Homo sapiens C-C motif chemokine 21 (CCL21)

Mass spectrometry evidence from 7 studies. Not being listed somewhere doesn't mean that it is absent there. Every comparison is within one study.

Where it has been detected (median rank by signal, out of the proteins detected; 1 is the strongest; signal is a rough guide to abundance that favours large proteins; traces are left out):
- inner annulus fibrosus	#360 of 970 (1 study)
- ACH-3P cells	#610 of 2600 (1 study)
- nucleus pulposus	#560 of 830 (1 study)
- outer annulus fibrosus	#1000 of 1500 (1 study)
- tonsil	#1900 of 3600 (2 studies, 710 to 3100)
- head and neck squamous cell carcinoma tumor	#5200 of 9200 (1 study)
- melanoma	#5000 of 7300 (1 study)

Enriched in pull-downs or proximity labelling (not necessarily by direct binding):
- nanoparticle set A enrichment vs no nanoparticles, in human cerebrospinal fluid peptides in the flow-through of mixed-mode anion exchange glycopeptide enrichment: quantified only in Nanoparticle A (n=2)